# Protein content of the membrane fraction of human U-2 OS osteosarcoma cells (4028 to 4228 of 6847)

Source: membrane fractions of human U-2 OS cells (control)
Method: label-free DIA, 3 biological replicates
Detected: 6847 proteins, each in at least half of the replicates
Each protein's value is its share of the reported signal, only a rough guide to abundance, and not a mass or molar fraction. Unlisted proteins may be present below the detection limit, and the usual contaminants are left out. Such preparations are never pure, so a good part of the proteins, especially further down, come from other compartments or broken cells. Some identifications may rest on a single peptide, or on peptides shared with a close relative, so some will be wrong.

| Rank | Gene | Accession | Description | Amount (ppm) |
| --- | --- | --- | --- | --- |
| 4028 | CSNK1G2 | P78368 | Casein kinase I isoform gamma-2 | 17 |
| 4029 | PDK1 | Q15118 | [Pyruvate dehydrogenase (acetyl-transferring)] kinase isozyme 1, mitochondrial | 17 |
| 4030 | AFG2B | Q9BVQ7 | ATPase family gene 2 protein homolog B | 17 |
| 4031 | NAT14 | Q8WUY8 | Probable N-acetyltransferase 14 | 17 |
| 4032 | BRK1 | Q8WUW1 | Protein BRICK1 | 17 |
| 4033 | OXNAD1 | Q96HP4 | Oxidoreductase NAD-binding domain-containing protein 1 | 17 |
| 4034 | PAPOLA | P51003 | Poly(A) polymerase alpha | 17 |
| 4035 | SKP2 | Q13309 | S-phase kinase-associated protein 2 | 17 |
| 4036 | SUOX | P51687 | Sulfite oxidase, mitochondrial | 17 |
| 4037 | POLR1B | Q9H9Y6 | DNA-directed RNA polymerase I subunit RPA2 | 17 |
| 4038 | NRDC | O43847 | Nardilysin | 17 |
| 4039 | TBC1D23 | Q9NUY8 | TBC1 domain family member 23 | 17 |
| 4040 | MPC1 | Q9Y5U8 | Mitochondrial pyruvate carrier 1 | 17 |
| 4041 | SELENON | Q9NZV5 | Selenoprotein N | 17 |
| 4042 | COL4A2 | P08572 | Collagen alpha-2(IV) chain | 17 |
| 4043 | PRKD2 | Q9BZL6 | Serine/threonine-protein kinase D2 | 17 |
| 4044 | HEG1 | Q9ULI3 | Protein HEG homolog 1 | 17 |
| 4045 | PNPLA8 | Q9NP80 | Calcium-independent phospholipase A2-gamma | 17 |
| 4046 | VPS53 | Q5VIR6 | Vacuolar protein sorting-associated protein 53 homolog | 17 |
| 4047 | TIA1 | P31483 | Cytotoxic granule associated RNA binding protein TIA1 | 17 |
| 4048 | DNPEP | Q9ULA0 | Aspartyl aminopeptidase | 17 |
| 4049 | GNL3L | Q9NVN8 | Guanine nucleotide-binding protein-like 3-like protein | 17 |
| 4050 | TAF6 | P49848 | Transcription initiation factor TFIID subunit 6 | 17 |
| 4051 | GDE1 | Q9NZC3 | Glycerophosphodiester phosphodiesterase 1 | 17 |
| 4052 | ITPRID2 | P28290 | Protein ITPRID2 | 17 |
| 4053 | NYAP1 | Q6ZVC0 | Neuronal tyrosine-phosphorylated phosphoinositide-3-kinase adapter 1 | 17 |
| 4054 | CYP27C1 | Q4G0S4 | Cytochrome P450 27C1 | 17 |
| 4055 | BRAT1 | Q6PJG6 | Integrator complex assembly factor BRAT1 | 17 |
| 4056 | MAVS | Q7Z434 | Mitochondrial antiviral-signaling protein | 17 |
| 4057 | AGA | P20933 | N(4)-(beta-N-acetylglucosaminyl)-L-asparaginase | 17 |
| 4058 | PXN | P49023 | Paxillin | 17 |
| 4059 | CTDSP1 | Q9GZU7 | Carboxy-terminal domain RNA polymerase II polypeptide A small phosphatase 1 | 17 |
| 4060 | SERINC3 | Q13530 | Serine incorporator 3 | 17 |
| 4061 | ANKIB1 | Q9P2G1 | Ankyrin repeat and IBR domain-containing protein 1 | 17 |
| 4062 | SLC46A3 | Q7Z3Q1 | Lysosomal proton-coupled steroid conjugate and bile acid symporter SLC46A3 | 17 |
| 4063 | NOCT | Q9UK39 | Nocturnin | 17 |
| 4064 | LIMCH1 | Q9UPQ0 | LIM and calponin homology domains-containing protein 1 | 17 |
| 4065 | CCDC86 | Q9H6F5 | Coiled-coil domain-containing protein 86 | 17 |
| 4066 | SURF6 | O75683 | Surfeit locus protein 6 | 17 |
| 4067 | REEP4 | Q9H6H4 | Receptor expression-enhancing protein 4 | 17 |
| 4068 | EIF2B2 | P49770 | Translation initiation factor eIF2B subunit beta | 17 |
| 4069 | NIT1 | Q86X76 | Deaminated glutathione amidase | 17 |
| 4070 | NLE1 | Q9NVX2 | Notchless protein homolog 1 | 17 |
| 4071 | YTHDF1 | Q9BYJ9 | YTH domain-containing family protein 1 | 17 |
| 4072 | LRCH4 | O75427 | Leucine-rich repeat and calponin homology domain-containing protein 4 | 17 |
| 4073 | EXOC6 | Q8TAG9 | Exocyst complex component 6 | 16 |
| 4074 | STAT3 | P40763 | Signal transducer and activator of transcription 3 | 16 |
| 4075 | MYO1D | O94832 | Unconventional myosin-Id | 16 |
| 4076 | NKAPD1 | Q6ZUT1 | Uncharacterized protein NKAPD1 | 16 |
| 4077 | TMEM243 | Q9BU79 | Transmembrane protein 243 | 16 |
| 4078 | VPS37B | Q9H9H4 | Vacuolar protein sorting-associated protein 37B | 16 |
| 4079 | KHDC4 | Q7Z7F0 | KH homology domain-containing protein 4 | 16 |
| 4080 | DENND1A | Q8TEH3 | DENN domain-containing protein 1A | 16 |
| 4081 | TAPT1 | Q6NXT6 | Transmembrane anterior posterior transformation protein 1 homolog | 16 |
| 4082 | HMGCS1 | Q01581 | Hydroxymethylglutaryl-CoA synthase, cytoplasmic | 16 |
| 4083 | RPAP3 | Q9H6T3 | RNA polymerase II-associated protein 3 | 16 |
| 4084 | TP53BP2 | Q13625 | Apoptosis-stimulating of p53 protein 2 | 16 |
| 4085 | RGPD4 | Q7Z3J3 | RanBP2-like and GRIP domain-containing protein 4 | 16 |
| 4086 | PAM16 | Q9Y3D7 | Mitochondrial import inner membrane translocase subunit TIM16 | 16 |
| 4087 | DBNL | Q9UJU6 | Drebrin-like protein | 16 |
| 4088 | LUZP1 | Q86V48 | Leucine zipper protein 1 | 16 |
| 4089 | ZC3H13 | Q5T200 | Zinc finger CCCH domain-containing protein 13 | 16 |
| 4090 | STK10 | O94804 | Serine/threonine-protein kinase 10 | 16 |
| 4091 | PPP4R1 | Q8TF05 | Serine/threonine-protein phosphatase 4 regulatory subunit 1 | 16 |
| 4092 | PLD2 | O14939 | Phospholipase D2 | 16 |
| 4093 | ZNF217 | O75362 | Zinc finger protein 217 | 16 |
| 4094 | TMEM14B | Q9NUH8 | Transmembrane protein 14B | 16 |
| 4095 | PCED1B | Q96HM7 | PC-esterase domain-containing protein 1B | 16 |
| 4096 | CLN8 | Q9UBY8 | Protein CLN8 | 16 |
| 4097 | PALM3 | A6NDB9 | Paralemmin-3 | 16 |
| 4098 | PRADC1 | Q9BSG0 | Protease-associated domain-containing protein 1 | 16 |
| 4099 | MVK | Q03426 | Mevalonate kinase | 16 |
| 4100 | MTMR12 | Q9C0I1 | Myotubularin-related protein 12 | 16 |
| 4101 | EIF3J | O75822 | Eukaryotic translation initiation factor 3 subunit J | 16 |
| 4102 | CYBRD1 | Q53TN4 | Plasma membrane ascorbate-dependent reductase CYBRD1 | 16 |
| 4103 | ARHGAP17 | Q68EM7 | Rho GTPase-activating protein 17 | 16 |
| 4104 | ALDH16A1 | Q8IZ83 | Aldehyde dehydrogenase family 16 member A1 | 16 |
| 4105 | TAOK2 | Q9UL54 | Serine/threonine-protein kinase TAO2 | 16 |
| 4106 | NECTIN1 | Q15223 | Nectin-1 | 16 |
| 4107 | GJC1 | P36383 | Gap junction gamma-1 protein | 16 |
| 4108 | PTK2 | Q05397 | Focal adhesion kinase 1 | 16 |
| 4109 | EHD3 | Q9NZN3 | EH domain-containing protein 3 | 16 |
| 4110 | THOC7 | Q6I9Y2 | THO complex subunit 7 | 16 |
| 4111 | FECH | P22830 | Ferrochelatase, mitochondrial | 16 |
| 4112 | KIF3A | Q9Y496 | Kinesin-like protein KIF3A | 16 |
| 4113 | SNCA | P37840 | Alpha-synuclein | 16 |
| 4114 | ZPR1 | O75312 | Zinc finger protein ZPR1 | 16 |
| 4115 | KCNE4 | Q8WWG9 | Potassium voltage-gated channel subfamily E member 4 | 16 |
| 4116 | UXS1 | Q8NBZ7 | UDP-glucuronic acid decarboxylase 1 | 16 |
| 4117 | FBLN1 | P23142 | Fibulin-1 | 16 |
| 4118 | PPP4R3A | Q6IN85 | Serine/threonine-protein phosphatase 4 regulatory subunit 3A | 16 |
| 4119 | SMYD5 | Q6GMV2 | Protein-lysine N-trimethyltransferase SMYD5 | 16 |
| 4120 | PALD1 | Q9ULE6 | Paladin | 16 |
| 4121 | EIF2B1 | Q14232 | Translation initiation factor eIF2B subunit alpha | 16 |
| 4122 | CATSPER3 | Q86XQ3 | Cation channel sperm-associated protein 3 | 16 |
| 4123 | ACAP2 | Q15057 | Arf-GAP with coiled-coil, ANK repeat and PH domain-containing protein 2 | 16 |
| 4124 | TRMT2A | Q8IZ69 | tRNA (uracil-5-)-methyltransferase homolog A | 16 |
| 4125 | CLCN5 | P51795 | H(+)/Cl(-) exchange transporter 5 | 16 |
| 4126 | CCDC51 | Q96ER9 | Mitochondrial potassium channel | 16 |
| 4127 | FZD1 | Q9UP38 | Frizzled-1 | 16 |
| 4128 | ABHD16A | O95870 | Phosphatidylserine lipase ABHD16A | 16 |
| 4129 | CUSTOS | Q96C57 | Protein CUSTOS | 16 |
| 4130 | NDUFA12 | Q9UI09 | NADH dehydrogenase [ubiquinone] 1 alpha subcomplex subunit 12 | 16 |
| 4131 | NRM | Q8IXM6 | Nurim | 16 |
| 4132 | PRKAR1A | P10644 | cAMP-dependent protein kinase type I-alpha regulatory subunit | 16 |
| 4133 | ZNF800 | Q2TB10 | Zinc finger protein 800 | 16 |
| 4134 | PIP5K1A | Q99755 | Phosphatidylinositol 4-phosphate 5-kinase type-1 alpha | 16 |
| 4135 | AQP11 | Q8NBQ7 | Aquaporin-11 | 16 |
| 4136 | RMC1 | Q96DM3 | Regulator of MON1-CCZ1 complex | 16 |
| 4137 | ZMYM4 | Q5VZL5 | Zinc finger MYM-type protein 4 | 16 |
| 4138 | CFAP20 | Q9Y6A4 | Cilia- and flagella-associated protein 20 | 16 |
| 4139 | LYRM2 | Q9NU23 | LYR motif-containing protein 2 | 16 |
| 4140 | B4GALT7 | Q9UBV7 | Beta-1,4-galactosyltransferase 7 | 16 |
| 4141 | INCENP | Q9NQS7 | Inner centromere protein | 16 |
| 4142 | TBCA | O75347 | Tubulin-specific chaperone A | 16 |
| 4143 | GTPBP6 | O43824 | Putative GTP-binding protein 6 | 16 |
| 4144 | CYP4F11 | Q9HBI6 | Cytochrome P450 4F11 | 16 |
| 4145 | DCTN3 | O75935 | Dynactin subunit 3 | 16 |
| 4146 | GATAD2A | Q86YP4 | Transcriptional repressor p66-alpha | 16 |
| 4147 | OXLD1 | Q5BKU9 | Oxidoreductase-like domain-containing protein 1 | 16 |
| 4148 | TOX4 | O94842 | TOX high mobility group box family member 4 | 16 |
| 4149 | IFRD2 | Q12894 | Interferon-related developmental regulator 2 | 16 |
| 4150 | MED20 | Q9H944 | Mediator of RNA polymerase II transcription subunit 20 | 16 |
| 4151 | TBC1D20 | Q96BZ9 | TBC1 domain family member 20 | 16 |
| 4152 | ETV6 | P41212 | Transcription factor ETV6 | 16 |
| 4153 | FDX2 | Q6P4F2 | Ferredoxin-2, mitochondrial | 16 |
| 4154 | SCRN1 | Q12765 | Secernin-1 | 16 |
| 4155 | CDCA8 | Q53HL2 | Borealin | 16 |
| 4156 | YAP1 | P46937 | Transcriptional coactivator YAP1 | 16 |
| 4157 | BRMS1L | Q5PSV4 | Breast cancer metastasis-suppressor 1-like protein | 16 |
| 4158 | ACBD3 | Q9H3P7 | Golgi resident protein GCP60 | 16 |
| 4159 | FOXK1 | P85037 | Forkhead box protein K1 | 16 |
| 4160 | DNAJB14 | Q8TBM8 | DnaJ homolog subfamily B member 14 | 16 |
| 4161 | TRMT1L | Q7Z2T5 | tRNA (guanine(27)-N(2))-dimethyltransferase | 16 |
| 4162 | LIN52 | Q52LA3 | Protein lin-52 homolog | 16 |
| 4163 | TEAD1 | P28347 | Transcriptional enhancer factor TEF-1 | 16 |
| 4164 | TSPAN3 | O60637 | Tetraspanin-3 | 15 |
| 4165 | MEPCE | Q7L2J0 | 7SK snRNA methylphosphate capping enzyme | 15 |
| 4166 | TMCC1 | O94876 | Transmembrane and coiled-coil domains protein 1 | 15 |
| 4167 | XPNPEP1 | Q9NQW7 | Xaa-Pro aminopeptidase 1 | 15 |
| 4168 | TXLNA | P40222 | Alpha-taxilin | 15 |
| 4169 | H1-0 | P07305 | Histone H1.0 | 15 |
| 4170 | APOO | Q9BUR5 | MICOS complex subunit MIC26 | 15 |
| 4171 | GMEB1 | Q9Y692 | Glucocorticoid modulatory element-binding protein 1 | 15 |
| 4172 | TMPPE | Q6ZT21 | Transmembrane protein with metallophosphoesterase domain | 15 |
| 4173 | MRPS33 | Q9Y291 | Small ribosomal subunit protein mS33 | 15 |
| 4174 | BICD2 | Q8TD16 | Protein bicaudal D homolog 2 | 15 |
| 4175 | CHAF1A | Q13111 | Chromatin assembly factor 1 subunit A | 15 |
| 4176 | UBXN1 | Q04323 | UBX domain-containing protein 1 | 15 |
| 4177 | PRRC2A | P48634 | Protein PRRC2A | 15 |
| 4178 | SORBS3 | O60504 | Vinexin | 15 |
| 4179 | SUN1 | O94901 | SUN domain-containing protein 1 | 15 |
| 4180 | EZHIP | Q86X51 | EZH inhibitory protein | 15 |
| 4181 | GPATCH11 | Q8N954 | G patch domain-containing protein 11 | 15 |
| 4182 | RIDA | P52758 | 2-iminobutanoate/2-iminopropanoate deaminase | 15 |
| 4183 | SUPT6H | Q7KZ85 | Transcription elongation factor SPT6 | 15 |
| 4184 | NBPF7P | P0C2Y1 | Putative NBPF family member NBPF7 | 15 |
| 4185 | DNAJC16 | Q9Y2G8 | DnaJ homolog subfamily C member 16 | 15 |
| 4186 | FAM3A | P98173 | Protein FAM3A | 15 |
| 4187 | C9orf78 | Q9NZ63 | Splicing factor C9orf78 | 15 |
| 4188 | ASCC1 | Q8N9N2 | Activating signal cointegrator 1 complex subunit 1 | 15 |
| 4189 | ABHD17B | Q5VST6 | Alpha/beta hydrolase domain-containing protein 17B | 15 |
| 4190 | IL6ST | P40189 | Interleukin-6 receptor subunit beta | 15 |
| 4191 | GBE1 | Q04446 | 1,4-alpha-glucan-branching enzyme | 15 |
| 4192 | CACHD1 | Q5VU97 | VWFA and cache domain-containing protein 1 | 15 |
| 4193 | PUM2 | Q8TB72 | Pumilio homolog 2 | 15 |
| 4194 | DESI2 | Q9BSY9 | Deubiquitinase DESI2 | 15 |
| 4195 | NUMB | P49757 | Protein numb homolog | 15 |
| 4196 | POLR1C | O15160 | DNA-directed RNA polymerases I and III subunit RPAC1 | 15 |
| 4197 | MED19 | A0JLT2 | Mediator of RNA polymerase II transcription subunit 19 | 15 |
| 4198 | PYURF | Q96I23 | Protein preY, mitochondrial | 15 |
| 4199 | POP5 | Q969H6 | Ribonuclease P/MRP protein subunit POP5 | 15 |
| 4200 | TSPY8/TSPY9/TSPY2/… | P0CW00 | Testis-specific Y-encoded protein 8 | 15 |
| 4201 | EIF2D | P41214 | Eukaryotic translation initiation factor 2D | 15 |
| 4202 | MTFMT | Q96DP5 | Methionyl-tRNA formyltransferase, mitochondrial | 15 |
| 4203 | CSNK1D | P48730 | Casein kinase I isoform delta | 15 |
| 4204 | ANAPC16 | Q96DE5 | Anaphase-promoting complex subunit 16 | 15 |
| 4205 | AGFG1 | P52594 | Arf-GAP domain and FG repeat-containing protein 1 | 15 |
| 4206 | TBC1D10B | Q4KMP7 | TBC1 domain family member 10B | 15 |
| 4207 | NDUFB3 | O43676 | NADH dehydrogenase [ubiquinone] 1 beta subcomplex subunit 3 | 15 |
| 4208 | BLOC1S6 | Q9UL45 | Biogenesis of lysosome-related organelles complex 1 subunit 6 | 15 |
| 4209 | CDC45 | O75419 | Cell division control protein 45 homolog | 15 |
| 4210 | CNOT11 | Q9UKZ1 | CCR4-NOT transcription complex subunit 11 | 15 |
| 4211 | PCBD1 | P61457 | Pterin-4-alpha-carbinolamine dehydratase | 15 |
| 4212 | GLIPR2 | Q9H4G4 | Golgi-associated plant pathogenesis-related protein 1 | 15 |
| 4213 | TCP11L1 | Q9NUJ3 | T-complex protein 11-like protein 1 | 15 |
| 4214 | SGMS1 | Q86VZ5 | Phosphatidylcholine:ceramide cholinephosphotransferase 1 | 15 |
| 4215 | BRCC3 | P46736 | Lys-63-specific deubiquitinase BRCC36 | 15 |
| 4216 | CIAO2B | Q9Y3D0 | Cytosolic iron-sulfur assembly component 2B | 15 |
| 4217 | ZNF598 | Q86UK7 | E3 ubiquitin-protein ligase ZNF598 | 15 |
| 4218 | BPNT1 | O95861 | 3'(2'),5'-bisphosphate nucleotidase 1 | 15 |
| 4219 | TMEM14C | Q9P0S9 | Transmembrane protein 14C | 15 |
| 4220 | ID1 | P41134 | DNA-binding protein inhibitor ID-1 | 15 |
| 4221 | KIF22 | Q14807 | Kinesin-like protein KIF22 | 15 |
| 4222 | ATP13A1 | Q9HD20 | Endoplasmic reticulum transmembrane helix translocase | 15 |
| 4223 | MARCHF6 | O60337 | E3 ubiquitin-protein ligase MARCHF6 | 15 |
| 4224 | SBF1 | O95248 | Myotubularin-related protein 5 | 15 |
| 4225 | TPRG1L | Q5T0D9 | Tumor protein p63-regulated gene 1-like protein | 15 |
| 4226 | LANCL2 | Q9NS86 | LanC-like protein 2 | 15 |
| 4227 | DGCR8 | Q8WYQ5 | Microprocessor complex subunit DGCR8 | 15 |
| 4228 | CCDC50 | Q8IVM0 | Coiled-coil domain-containing protein 50 | 15 |